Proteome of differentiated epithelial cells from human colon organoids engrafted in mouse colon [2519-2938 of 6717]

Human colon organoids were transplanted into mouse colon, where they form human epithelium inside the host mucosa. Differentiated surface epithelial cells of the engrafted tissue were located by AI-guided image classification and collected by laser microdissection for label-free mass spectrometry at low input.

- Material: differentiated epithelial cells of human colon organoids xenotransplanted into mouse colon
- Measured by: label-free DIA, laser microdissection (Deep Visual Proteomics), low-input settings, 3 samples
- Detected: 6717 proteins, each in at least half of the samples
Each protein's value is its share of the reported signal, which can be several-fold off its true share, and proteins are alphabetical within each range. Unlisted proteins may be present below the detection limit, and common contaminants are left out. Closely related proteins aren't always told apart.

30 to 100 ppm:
{"Gene name": "AAMDC", "Accession": "Q9H7C9"}
{"Gene name": "ABAT", "Accession": "P80404"}
{"Gene name": "ABHD16A", "Accession": "O95870"}
{"Gene name": "ABI3BP", "Accession": "Q7Z7G0"}
{"Gene name": "ACP3", "Accession": "P15309"}
{"Gene name": "ACSL1", "Accession": "P33121"}
{"Gene name": "ADAMTS17", "Accession": "Q8TE56"}
{"Gene name": "ADGRE5", "Accession": "P48960"}
{"Gene name": "ADNP", "Accession": "Q9H2P0"}
{"Gene name": "ADSL", "Accession": "P30566"}
{"Gene name": "AGFG1", "Accession": "P52594"}
{"Gene name": "AGO2", "Accession": "Q9UKV8"}
{"Gene name": "AGPAT2", "Accession": "O15120"}
{"Gene name": "AGPAT5", "Accession": "Q9NUQ2"}
{"Gene name": "AIP", "Accession": "O00170"}
{"Gene name": "AKAP1", "Accession": "Q92667"}
{"Gene name": "AKAP17A", "Accession": "Q02040"}
{"Gene name": "AKAP8", "Accession": "O43823"}
{"Gene name": "ALCAM", "Accession": "Q13740"}
{"Gene name": "ALDH4A1", "Accession": "P30038"}
{"Gene name": "ANKRD22", "Accession": "Q5VYY1"}
{"Gene name": "AP1M1", "Accession": "Q9BXS5"}
{"Gene name": "APOO", "Accession": "Q9BUR5"}
{"Gene name": "ARL2", "Accession": "P36404"}
{"Gene name": "ARMC10", "Accession": "Q8N2F6"}
{"Gene name": "ARPC5L", "Accession": "Q9BPX5"}
{"Gene name": "ARSL", "Accession": "P51690"}
{"Gene name": "ASF1A", "Accession": "Q9Y294"}
{"Gene name": "ASH2L", "Accession": "Q9UBL3"}
{"Gene name": "ASNS", "Accession": "P08243"}
{"Gene name": "ATP6AP2", "Accession": "O75787"}
{"Gene name": "ATP6V1F", "Accession": "Q16864"}
{"Gene name": "ATP9A", "Accession": "O75110"}
{"Gene name": "AVL9", "Accession": "Q8NBF6"}
{"Gene name": "B3GNT3", "Accession": "Q9Y2A9"}
{"Gene name": "B4GALT3", "Accession": "O60512"}
{"Gene name": "B4GALT4", "Accession": "O60513"}
{"Gene name": "BAZ1B", "Accession": "Q9UIG0"}
{"Gene name": "BCKDK", "Accession": "O14874"}
{"Gene name": "BCL10", "Accession": "O95999"}
{"Gene name": "BICDL2", "Accession": "A1A5D9"}
{"Gene name": "BIRC6", "Accession": "Q9NR09"}
{"Gene name": "BLTP2", "Accession": "Q14667"}
{"Gene name": "C11orf68", "Accession": "Q9H3H3"}
{"Gene name": "CA12", "Accession": "O43570"}
{"Gene name": "CAMK2G", "Accession": "Q13555"}
{"Gene name": "CARD19", "Accession": "Q96LW7"}
{"Gene name": "CARS2", "Accession": "Q9HA77"}
{"Gene name": "CASP1", "Accession": "P29466"}
{"Gene name": "CASP7", "Accession": "P55210"}
{"Gene name": "CCDC12", "Accession": "Q8WUD4"}
{"Gene name": "CCDC124", "Accession": "Q96CT7"}
{"Gene name": "CCDC150", "Accession": "Q8NCX0"}
{"Gene name": "CCDC22", "Accession": "O60826"}
{"Gene name": "CD58", "Accession": "P19256"}
{"Gene name": "CD99", "Accession": "P14209"}
{"Gene name": "CEPT1", "Accession": "Q9Y6K0"}
{"Gene name": "CERS6", "Accession": "Q6ZMG9"}
{"Gene name": "CHCHD4", "Accession": "Q8N4Q1"}
{"Gene name": "CHGB", "Accession": "P05060"}
{"Gene name": "CHMP1A", "Accession": "Q9HD42"}
{"Gene name": "CHMP4C", "Accession": "Q96CF2"}
{"Gene name": "CHP1", "Accession": "Q99653"}
{"Gene name": "CKAP5", "Accession": "Q14008"}
{"Gene name": "CLASP2", "Accession": "O75122"}
{"Gene name": "CLDN4", "Accession": "O14493"}
{"Gene name": "CLPTM1", "Accession": "O96005"}
{"Gene name": "CLPX", "Accession": "O76031"}
{"Gene name": "CLU", "Accession": "P10909"}
{"Gene name": "CLYBL", "Accession": "Q8N0X4"}
{"Gene name": "CNNM4", "Accession": "Q6P4Q7"}
{"Gene name": "COA6", "Accession": "Q5JTJ3"}
{"Gene name": "COG1", "Accession": "Q8WTW3"}
{"Gene name": "COPG2", "Accession": "Q9UBF2"}
{"Gene name": "COQ5", "Accession": "Q5HYK3"}
{"Gene name": "CORO2A", "Accession": "Q92828"}
{"Gene name": "COX20", "Accession": "Q5RI15"}
{"Gene name": "CPOX", "Accession": "P36551"}
{"Gene name": "CPPED1", "Accession": "Q9BRF8"}
{"Gene name": "CPSF7", "Accession": "Q8N684"}
{"Gene name": "CREB1", "Accession": "P16220"}
{"Gene name": "CRNKL1", "Accession": "Q9BZJ0"}
{"Gene name": "CSTF3", "Accession": "Q12996"}
{"Gene name": "CTPS1", "Accession": "P17812"}
{"Gene name": "CTSH", "Accession": "P09668"}
{"Gene name": "CTSZ", "Accession": "Q9UBR2"}
{"Gene name": "CUL3", "Accession": "Q13618"}
{"Gene name": "CUL4B", "Accession": "Q13620"}
{"Gene name": "CUL5", "Accession": "Q93034"}
{"Gene name": "CYP2S1", "Accession": "Q96SQ9"}
{"Gene name": "CYP4F2", "Accession": "P78329"}
{"Gene name": "CYTH1", "Accession": "Q15438"}
{"Gene name": "DAG1", "Accession": "Q14118"}
{"Gene name": "DCAKD", "Accession": "Q8WVC6"}
{"Gene name": "DCTD", "Accession": "P32321"}
{"Gene name": "DCTN4", "Accession": "Q9UJW0"}
{"Gene name": "DDC", "Accession": "P20711"}
{"Gene name": "DDI2", "Accession": "Q5TDH0"}
{"Gene name": "DDX18", "Accession": "Q9NVP1"}
{"Gene name": "DDX27", "Accession": "Q96GQ7"}
{"Gene name": "DDX39A", "Accession": "O00148"}
{"Gene name": "DDX54", "Accession": "Q8TDD1"}
{"Gene name": "DERA", "Accession": "Q9Y315"}
{"Gene name": "DHX36", "Accession": "Q9H2U1"}
{"Gene name": "DIAPH2", "Accession": "O60879"}
{"Gene name": "DNAJB6", "Accession": "O75190"}
{"Gene name": "DNAJC13", "Accession": "O75165"}
{"Gene name": "DNASE1L2", "Accession": "Q92874"}
{"Gene name": "DPEP1", "Accession": "P16444"}
{"Gene name": "DR1", "Accession": "Q01658"}
{"Gene name": "DRG1", "Accession": "Q9Y295"}
{"Gene name": "DRG2", "Accession": "P55039"}
{"Gene name": "ECHDC3", "Accession": "Q96DC8"}
{"Gene name": "EIF2B2", "Accession": "P49770"}
{"Gene name": "EIF2B4", "Accession": "Q9UI10"}
{"Gene name": "ELAC2", "Accession": "Q9BQ52"}
{"Gene name": "ELOB", "Accession": "Q15370"}
{"Gene name": "EMC7", "Accession": "Q9NPA0"}
{"Gene name": "ENAH", "Accession": "Q8N8S7"}
{"Gene name": "ENTPD6", "Accession": "O75354"}
{"Gene name": "EPHB2", "Accession": "P29323"}
{"Gene name": "ERBIN", "Accession": "Q96RT1"}
{"Gene name": "ERG28", "Accession": "Q9UKR5"}
{"Gene name": "ESRP2", "Accession": "Q9H6T0"}
{"Gene name": "EXOC3", "Accession": "O60645"}
{"Gene name": "EXOC5", "Accession": "O00471"}
{"Gene name": "FADD", "Accession": "Q13158"}
{"Gene name": "FAH", "Accession": "P16930"}
{"Gene name": "FAM3C", "Accession": "Q92520"}
{"Gene name": "FAM50A", "Accession": "Q14320"}
{"Gene name": "FGD6", "Accession": "Q6ZV73"}
{"Gene name": "FKBP8", "Accession": "Q14318"}
{"Gene name": "FNTA", "Accession": "P49354"}
{"Gene name": "FRYL", "Accession": "O94915"}
{"Gene name": "FTSJ3", "Accession": "Q8IY81"}
{"Gene name": "FUCA1", "Accession": "P04066"}
{"Gene name": "FYCO1", "Accession": "Q9BQS8"}
{"Gene name": "GADD45GIP1", "Accession": "Q8TAE8"}
{"Gene name": "GAL3ST2", "Accession": "Q9H3Q3"}
{"Gene name": "GALT", "Accession": "P07902"}
{"Gene name": "GAN", "Accession": "Q9H2C0"}
{"Gene name": "GAPVD1", "Accession": "Q14C86"}
{"Gene name": "GATB", "Accession": "O75879"}
{"Gene name": "GBA1", "Accession": "P04062"}
{"Gene name": "GCC1", "Accession": "Q96CN9"}
{"Gene name": "GCLC", "Accession": "P48506"}
{"Gene name": "GDA", "Accession": "Q9Y2T3"}
{"Gene name": "GET4", "Accession": "Q7L5D6"}
{"Gene name": "GGA1", "Accession": "Q9UJY5"}
{"Gene name": "GLYR1", "Accession": "Q49A26"}
{"Gene name": "GM2A", "Accession": "P17900"}
{"Gene name": "GMPR2", "Accession": "Q9P2T1"}
{"Gene name": "GNL3", "Accession": "Q9BVP2"}
{"Gene name": "GOSR2", "Accession": "O14653"}
{"Gene name": "GPX4", "Accession": "P36969"}
{"Gene name": "GSKIP", "Accession": "Q9P0R6"}
{"Gene name": "GTF2A1", "Accession": "P52655"}
{"Gene name": "GTF2I", "Accession": "P78347"}
{"Gene name": "GTPBP1", "Accession": "O00178"}
{"Gene name": "H1-10", "Accession": "Q92522"}
{"Gene name": "HACD2", "Accession": "Q6Y1H2"}
{"Gene name": "HAGH", "Accession": "Q16775"}
{"Gene name": "HEBP2", "Accession": "Q9Y5Z4"}
{"Gene name": "HECW2", "Accession": "Q9P2P5"}
{"Gene name": "HMBS", "Accession": "P08397"}
{"Gene name": "HMG20A", "Accession": "Q9NP66"}
{"Gene name": "HNF4A", "Accession": "P41235"}
{"Gene name": "HNRNPLL", "Accession": "Q8WVV9"}
{"Gene name": "HSPA14", "Accession": "Q0VDF9"}
{"Gene name": "HYPK", "Accession": "Q9NX55"}
{"Gene name": "IAH1", "Accession": "Q2TAA2"}
{"Gene name": "IBA57", "Accession": "Q5T440"}
{"Gene name": "ICA1", "Accession": "Q05084"}
{"Gene name": "IDI1", "Accession": "Q13907"}
{"Gene name": "IGF2BP3", "Accession": "O00425"}
{"Gene name": "IMUP", "Accession": "Q9GZP8"}
{"Gene name": "INTS6L", "Accession": "Q5JSJ4"}
{"Gene name": "ISCU", "Accession": "Q9H1K1"}
{"Gene name": "ITGA1", "Accession": "P56199"}
{"Gene name": "ITPRID2", "Accession": "P28290"}
{"Gene name": "KANK2", "Accession": "Q63ZY3"}
{"Gene name": "KCTD12", "Accession": "Q96CX2"}
{"Gene name": "KLC1", "Accession": "Q07866"}
{"Gene name": "KLK11", "Accession": "Q9UBX7"}
{"Gene name": "LAMTOR1", "Accession": "Q6IAA8"}
{"Gene name": "LAMTOR5", "Accession": "O43504"}
{"Gene name": "LARP7", "Accession": "Q4G0J3"}
{"Gene name": "LARS2", "Accession": "Q15031"}
{"Gene name": "LENG9", "Accession": "Q96B70"}
{"Gene name": "LIMS1", "Accession": "P48059"}
{"Gene name": "LMF2", "Accession": "Q9BU23"}
{"Gene name": "LRRC1", "Accession": "Q9BTT6"}
{"Gene name": "LRRC40", "Accession": "Q9H9A6"}
{"Gene name": "LY6D", "Accession": "Q14210"}
{"Gene name": "LZIC", "Accession": "Q8WZA0"}
{"Gene name": "LZTFL1", "Accession": "Q9NQ48"}
{"Gene name": "MACF1", "Accession": "Q9UPN3"}
{"Gene name": "MAIP1", "Accession": "Q8WWC4"}
{"Gene name": "MALT1", "Accession": "Q9UDY8"}
{"Gene name": "MAP1S", "Accession": "Q66K74"}
{"Gene name": "MECR", "Accession": "Q9BV79"}
{"Gene name": "MED11", "Accession": "Q9P086"}
{"Gene name": "MFN2", "Accession": "O95140"}
{"Gene name": "MICAL3", "Accession": "Q7RTP6"}
{"Gene name": "MIPEP", "Accession": "Q99797"}
{"Gene name": "MIX23", "Accession": "Q4VC31"}
{"Gene name": "MKI67", "Accession": "P46013"}
{"Gene name": "MMP19", "Accession": "Q99542"}
{"Gene name": "MPC2", "Accession": "O95563"}
{"Gene name": "MRC1", "Accession": "P22897"}
{"Gene name": "MRE11", "Accession": "P49959"}
{"Gene name": "MRPL1", "Accession": "Q9BYD6"}
{"Gene name": "MRPL13", "Accession": "Q9BYD1"}
{"Gene name": "MRPL23", "Accession": "Q16540"}
{"Gene name": "MRPL28", "Accession": "Q13084"}
{"Gene name": "MRPL39", "Accession": "Q9NYK5"}
{"Gene name": "MRPL44", "Accession": "Q9H9J2"}
{"Gene name": "MRPL45", "Accession": "Q9BRJ2"}
{"Gene name": "MRPS25", "Accession": "P82663"}
{"Gene name": "MRPS26", "Accession": "Q9BYN8"}
{"Gene name": "MRPS30", "Accession": "Q9NP92"}
{"Gene name": "MRPS35", "Accession": "P82673"}
{"Gene name": "MRPS7", "Accession": "Q9Y2R9"}
{"Gene name": "MRTO4", "Accession": "Q9UKD2"}
{"Gene name": "MSH6", "Accession": "P52701"}
{"Gene name": "MSRA", "Accession": "Q9UJ68"}
{"Gene name": "MT-CYB", "Accession": "P00156"}
{"Gene name": "MTX2", "Accession": "O75431"}
{"Gene name": "NADK2", "Accession": "Q4G0N4"}
{"Gene name": "NCBP1", "Accession": "Q09161"}
{"Gene name": "NDUFA11", "Accession": "Q86Y39"}
{"Gene name": "NDUFA3", "Accession": "O95167"}
{"Gene name": "NDUFAF2", "Accession": "Q8N183"}
{"Gene name": "NECTIN1", "Accession": "Q15223"}
{"Gene name": "NEK9", "Accession": "Q8TD19"}
{"Gene name": "NFKB2", "Accession": "Q00653"}
{"Gene name": "NFS1", "Accession": "Q9Y697"}
{"Gene name": "NFU1", "Accession": "Q9UMS0"}
{"Gene name": "NHLRC2", "Accession": "Q8NBF2"}
{"Gene name": "NHP2", "Accession": "Q9NX24"}
{"Gene name": "NHSL2", "Accession": "Q5HYW2"}
{"Gene name": "NIBAN1", "Accession": "Q9BZQ8"}
{"Gene name": "NMD3", "Accession": "Q96D46"}
{"Gene name": "NMT1", "Accession": "P30419"}
{"Gene name": "NOB1", "Accession": "Q9ULX3"}
{"Gene name": "NQO2", "Accession": "P16083"}
{"Gene name": "NRM", "Accession": "Q8IXM6"}
{"Gene name": "NT5DC1", "Accession": "Q5TFE4"}
{"Gene name": "NTPCR", "Accession": "Q9BSD7"}
{"Gene name": "NUDCD1", "Accession": "Q96RS6"}
{"Gene name": "NUDT16L1", "Accession": "Q9BRJ7"}
{"Gene name": "NUDT19", "Accession": "A8MXV4"}
{"Gene name": "NUDT4", "Accession": "Q9NZJ9"}
{"Gene name": "NUP50", "Accession": "Q9UKX7"}
{"Gene name": "NUP54", "Accession": "Q7Z3B4"}
{"Gene name": "NUP88", "Accession": "Q99567"}
{"Gene name": "OPTN", "Accession": "Q96CV9"}
{"Gene name": "PBDC1", "Accession": "Q9BVG4"}
{"Gene name": "PBXIP1", "Accession": "Q96AQ6"}
{"Gene name": "PCNP", "Accession": "Q8WW12"}
{"Gene name": "PDK1", "Accession": "Q15118"}
{"Gene name": "PDZK1", "Accession": "Q5T2W1"}
{"Gene name": "PFN2", "Accession": "P35080"}
{"Gene name": "PGM2L1", "Accession": "Q6PCE3"}
{"Gene name": "PHPT1", "Accession": "Q9NRX4"}
{"Gene name": "PI4K2B", "Accession": "Q8TCG2"}
{"Gene name": "PI4KA", "Accession": "P42356"}
{"Gene name": "PICK1", "Accession": "Q9NRD5"}
{"Gene name": "PIK3C3", "Accession": "Q8NEB9"}
{"Gene name": "PIKFYVE", "Accession": "Q9Y2I7"}
{"Gene name": "PLBD2", "Accession": "Q8NHP8"}
{"Gene name": "PLCD3", "Accession": "Q8N3E9"}
{"Gene name": "PLEKHS1", "Accession": "Q5SXH7"}
{"Gene name": "PLPBP", "Accession": "O94903"}
{"Gene name": "PLRG1", "Accession": "O43660"}
{"Gene name": "POLDIP2", "Accession": "Q9Y2S7"}
{"Gene name": "POLR2A", "Accession": "P24928"}
{"Gene name": "POLR2E", "Accession": "P19388"}
{"Gene name": "PPME1", "Accession": "Q9Y570"}
{"Gene name": "PPP1R21", "Accession": "Q6ZMI0"}
{"Gene name": "PPP2R5C", "Accession": "Q13362"}
{"Gene name": "PPP2R5E", "Accession": "Q16537"}
{"Gene name": "PPP4C", "Accession": "P60510"}
{"Gene name": "PPP4R3A", "Accession": "Q6IN85"}
{"Gene name": "PPP6R3", "Accession": "Q5H9R7"}
{"Gene name": "PQBP1", "Accession": "O60828"}
{"Gene name": "PRC1", "Accession": "O43663"}
{"Gene name": "PRKCD", "Accession": "Q05655"}
{"Gene name": "PRPF3", "Accession": "O43395"}
{"Gene name": "PRPF31", "Accession": "Q8WWY3"}
{"Gene name": "PRPF4", "Accession": "O43172"}
{"Gene name": "PRPS1", "Accession": "P60891"}
{"Gene name": "PRXL2A", "Accession": "Q9BRX8"}
{"Gene name": "PRXL2B", "Accession": "Q8TBF2"}
{"Gene name": "PSMB10", "Accession": "P40306"}
{"Gene name": "PSMG2", "Accession": "Q969U7"}
{"Gene name": "PSPH", "Accession": "P78330"}
{"Gene name": "PTGR2", "Accession": "Q8N8N7"}
{"Gene name": "PTPA", "Accession": "Q15257"}
{"Gene name": "PTPN6", "Accession": "P29350"}
{"Gene name": "PTPRJ", "Accession": "Q12913"}
{"Gene name": "PTRHD1", "Accession": "Q6GMV3"}
{"Gene name": "PUM1", "Accession": "Q14671"}
{"Gene name": "PURB", "Accession": "Q96QR8"}
{"Gene name": "PYCR1", "Accession": "P32322"}
{"Gene name": "PYGM", "Accession": "P11217"}
{"Gene name": "RAB4A", "Accession": "P20338"}
{"Gene name": "RABAC1", "Accession": "Q9UI14"}
{"Gene name": "RABEP2", "Accession": "Q9H5N1"}
{"Gene name": "RABGGTB", "Accession": "P53611"}
{"Gene name": "RBM17", "Accession": "Q96I25"}
{"Gene name": "RBM22", "Accession": "Q9NW64"}
{"Gene name": "RCN2", "Accession": "Q14257"}
{"Gene name": "RDH11", "Accession": "Q8TC12"}
{"Gene name": "RELA", "Accession": "Q04206"}
{"Gene name": "RELCH", "Accession": "Q9P260"}
{"Gene name": "RNF114", "Accession": "Q9Y508"}
{"Gene name": "ROCK1", "Accession": "Q13464"}
{"Gene name": "RP2", "Accession": "O75695"}
{"Gene name": "RPE", "Accession": "Q96AT9"}
{"Gene name": "RPRD1B", "Accession": "Q9NQG5"}
{"Gene name": "RRP12", "Accession": "Q5JTH9"}
{"Gene name": "RRP9", "Accession": "O43818"}
{"Gene name": "RUSF1", "Accession": "Q96GQ5"}
{"Gene name": "RYR3", "Accession": "Q15413"}
{"Gene name": "S100A13", "Accession": "Q99584"}
{"Gene name": "SART1", "Accession": "O43290"}
{"Gene name": "SCGB1D2", "Accession": "O95969"}
{"Gene name": "SCYL1", "Accession": "Q96KG9"}
{"Gene name": "SEMG1", "Accession": "P04279"}
{"Gene name": "SERPINB7", "Accession": "O75635"}
{"Gene name": "SFXN2", "Accession": "Q96NB2"}
{"Gene name": "SH3BGRL2", "Accession": "Q9UJC5"}
{"Gene name": "SH3BP1", "Accession": "Q9Y3L3"}
{"Gene name": "SHC1", "Accession": "P29353"}
{"Gene name": "SIAE", "Accession": "Q9HAT2"}
{"Gene name": "SIGMAR1", "Accession": "Q99720"}
{"Gene name": "SKIC3", "Accession": "Q6PGP7"}
{"Gene name": "SLC22A8", "Accession": "Q8TCC7"}
{"Gene name": "SLC25A22", "Accession": "Q9H936"}
{"Gene name": "SLC25A4", "Accession": "P12235"}
{"Gene name": "SLC44A1", "Accession": "Q8WWI5"}
{"Gene name": "SLC4A4", "Accession": "Q9Y6R1"}
{"Gene name": "SMAP2", "Accession": "Q8WU79"}
{"Gene name": "SMARCB1", "Accession": "Q12824"}
{"Gene name": "SMARCE1", "Accession": "Q969G3"}
{"Gene name": "SNAP29", "Accession": "O95721"}
{"Gene name": "SOWAHC", "Accession": "Q53LP3"}
{"Gene name": "SPDL1", "Accession": "Q96EA4"}
{"Gene name": "SPTLC2", "Accession": "O15270"}
{"Gene name": "SRM", "Accession": "P19623"}
{"Gene name": "STAG2", "Accession": "Q8N3U4"}
{"Gene name": "STAMBP", "Accession": "O95630"}
{"Gene name": "STBD1", "Accession": "O95210"}
{"Gene name": "STX18", "Accession": "Q9P2W9"}
{"Gene name": "STXBP1", "Accession": "P61764"}
{"Gene name": "STXBP3", "Accession": "O00186"}
{"Gene name": "STXBP6", "Accession": "Q8NFX7"}
{"Gene name": "SUPT6H", "Accession": "Q7KZ85"}
{"Gene name": "SYK", "Accession": "P43405"}
{"Gene name": "SYNM", "Accession": "O15061"}
{"Gene name": "TAPBPL", "Accession": "Q9BX59"}
{"Gene name": "TBC1D2B", "Accession": "Q9UPU7"}
{"Gene name": "TBL1XR1", "Accession": "Q9BZK7"}
{"Gene name": "TEP1", "Accession": "Q99973"}
{"Gene name": "TGOLN2", "Accession": "O43493"}
{"Gene name": "THOC2", "Accession": "Q8NI27"}
{"Gene name": "THUMPD1", "Accession": "Q9NXG2"}
{"Gene name": "TIA1", "Accession": "P31483"}
{"Gene name": "TMBIM1", "Accession": "Q969X1"}
{"Gene name": "TMCC1", "Accession": "O94876"}
{"Gene name": "TMED1", "Accession": "Q13445"}
{"Gene name": "TMEM214", "Accession": "Q6NUQ4"}
{"Gene name": "TMEM30A", "Accession": "Q9NV96"}
{"Gene name": "TMF1", "Accession": "P82094"}
{"Gene name": "TMT1A", "Accession": "Q9H8H3"}
{"Gene name": "TNRC6B", "Accession": "Q9UPQ9"}
{"Gene name": "TOM1", "Accession": "O60784"}
{"Gene name": "TOMM34", "Accession": "Q15785"}
{"Gene name": "TOP2A", "Accession": "P11388"}
{"Gene name": "TOR1AIP1", "Accession": "Q5JTV8"}
{"Gene name": "TP53RK", "Accession": "Q96S44"}
{"Gene name": "TRAPPC4", "Accession": "Q9Y296"}
{"Gene name": "TRAPPC5", "Accession": "Q8IUR0"}
{"Gene name": "TRIM11", "Accession": "Q96F44"}
{"Gene name": "TRIM21", "Accession": "P19474"}
{"Gene name": "TRMT112", "Accession": "Q9UI30"}
{"Gene name": "TSNAX", "Accession": "Q99598"}
{"Gene name": "TUBGCP6", "Accession": "Q96RT7"}
{"Gene name": "TUFT1", "Accession": "Q9NNX1"}
{"Gene name": "TWF2", "Accession": "Q6IBS0"}
{"Gene name": "TXNRD2", "Accession": "Q9NNW7"}
{"Gene name": "UACA", "Accession": "Q9BZF9"}
{"Gene name": "UBAP2L", "Accession": "Q14157"}
{"Gene name": "UBE3A", "Accession": "Q05086"}
{"Gene name": "UBR2", "Accession": "Q8IWV8"}
{"Gene name": "UGT1A10", "Accession": "Q9HAW8"}
{"Gene name": "UGT2B7", "Accession": "P16662"}
{"Gene name": "UQCC3", "Accession": "Q6UW78"}
{"Gene name": "UQCR10", "Accession": "Q9UDW1"}
{"Gene name": "USP15", "Accession": "Q9Y4E8"}
{"Gene name": "VIRMA", "Accession": "Q69YN4"}
{"Gene name": "VPS13A", "Accession": "Q96RL7"}
{"Gene name": "VPS16", "Accession": "Q9H269"}
{"Gene name": "VPS18", "Accession": "Q9P253"}
{"Gene name": "VPS26B", "Accession": "Q4G0F5"}
{"Gene name": "VPS28", "Accession": "Q9UK41"}
{"Gene name": "VPS51", "Accession": "Q9UID3"}
{"Gene name": "VTI1B", "Accession": "Q9UEU0"}
{"Gene name": "WDFY1", "Accession": "Q8IWB7"}
{"Gene name": "WDR11", "Accession": "Q9BZH6"}
{"Gene name": "WDR75", "Accession": "Q8IWA0"}
{"Gene name": "WNK2", "Accession": "Q9Y3S1"}
{"Gene name": "YBX3", "Accession": "P16989"}
{"Gene name": "YOD1", "Accession": "Q5VVQ6"}
{"Gene name": "YTHDF3", "Accession": "Q7Z739"}
{"Gene name": "ZC3H15", "Accession": "Q8WU90"}
{"Gene name": "ZMAT2", "Accession": "Q96NC0"}
{"Gene name": "ZNF185", "Accession": "O15231"}
{"Gene name": "ZZEF1", "Accession": "O43149"}